# 5575450 60S ribosomal protein L36 in Aedes aegypti

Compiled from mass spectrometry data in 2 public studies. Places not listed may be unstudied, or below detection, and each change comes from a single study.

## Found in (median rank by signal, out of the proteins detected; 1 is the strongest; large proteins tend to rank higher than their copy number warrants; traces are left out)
• Aag-2 cells (Aedes aegypti with Chikungunya virus); #77 of 1300 (1 study)
• Aag-2 cells; #87 of 1400 (1 study)
• embryo (Aedes aegypti with Wolbachia pipientis); #590 of 1000 (1 study)
• testis (Aedes aegypti with Wolbachia pipientis); #1100 of 2400 (1 study)